## Neil1 – Endonuclease 8-like 1 in Mus musculus

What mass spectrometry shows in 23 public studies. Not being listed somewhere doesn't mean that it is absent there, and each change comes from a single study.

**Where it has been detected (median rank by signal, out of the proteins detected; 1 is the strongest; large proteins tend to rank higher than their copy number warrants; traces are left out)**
• bone marrow pro/pre-B cells	#1400 of 4200 (1 study)
• spleen B cells	#2600 of 5900 (2 studies, 2500 to 2700)
• activated CD4+ T cells	#2400 of 4600 (2 studies, 2100 to 2800)
• induced regulatory T cells	#2400 of 3800 (1 study)
• naive CD8+ T cells	#2800 of 4700 (2 studies, 2800 to 2900)
• naive CD4+ T cells	#2600 of 3800 (1 study)
• activated B cells	#3800 of 7800 (2 studies, 3300 to 4400)
• B cells	#3700 of 6800 (2 studies, 2700 to 4600)
• γδT17 cells	#3600 of 6100 (1 study)
• MIN6 cells	#4500 of 8300 (1 study)
• T cells	#4000 of 6100 (1 study)
• CD8+ T cells	#4300 of 6800 (2 studies, 3800 to 4800)
• thymus	#4800 of 7900 (2 studies, 4100 to 5500)
• IMG microglial cells	#4900 of 8100 (1 study)
• spinal cord stem cell cultures	#5100 of 7700 (1 study)

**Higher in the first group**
• TLR9 ligand added vs none, in wild-type B cells stimulated with anti-IgM and anti-CD40 [splenic CD23+ B cells from mice, purified and stimulated in vitro]: 2.4× (n=4)
• TLR9 ligand added vs none, in Rock1 knockout B cells stimulated with anti-IgM and anti-CD40 [splenic CD23+ B cells from mice, purified and stimulated in vitro]: 2.5× (n=4)
• cold (5 °C) vs thermoneutral (30 °C), 3 weeks [subcutaneous white adipose tissue of male C57BL/6J mice]: 11× (n=5)

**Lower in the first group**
• LPS + IL-4 stimulation vs naive [primary B cells from mouse lymph nodes, activated in culture]: 3.7× (n=3)
• activated vs naive [primary B cells from mouse lymph nodes]: 3.4× (n=3)
• LPS and IL-4 (24 h) vs naive [CD19+ B cells sorted from lymph nodes of adult C57BL/6 mice]: 4.1× (n=3)
• anti-CD40 (40 h) vs naive [B cells purified from lymph nodes of adult C57BL/6 mice]: 1.9× (n=3)
• anti-CD40 + IL-4 (40 h) vs naive [B cells purified from lymph nodes of adult C57BL/6 mice]: 3.9× (n=3)
• anti-IgM (40 h) vs naive [B cells purified from lymph nodes of adult C57BL/6 mice]: 5.9× (n=3)
• anti-IgM + anti-CD40 (40 h) vs naive [B cells purified from lymph nodes of adult C57BL/6 mice]: 8.7× (n=3); this study has 2 more such comparisons
• Compound 27 Elovl1 inhibitor (5 days) vs vehicle [cytoplasmic fraction of bone marrow cells from INR leukemic mice co-cultured with bone marrow endothelial cells]: 1.5× (n=3)
• leukemia with heterozygous mutant IL7R vs control pro/pre-B cells [sorted CD45-intermediate B220-intermediate IgM-negative pro- and pre-B cell precursors from bone marrow of mice]: 4.5× (n=3)
• CD3/CD28 activation for 48 h vs non-stimulated, empty vector [primary CD4+ T cells from mice transduced with an empty vector]: 1.7× (n=4)
• CD3/CD28 stimulation for 48 h vs not stimulated, Foxk1 knockout [CD8+ T cells from wild-type mice]: 3.1× (n=4)
• IFN-γ and LPS (24 h) vs untreated [mouse RAW264.7 macrophage cell line]: quantified only in M0 untreated (n=3, technical repeats)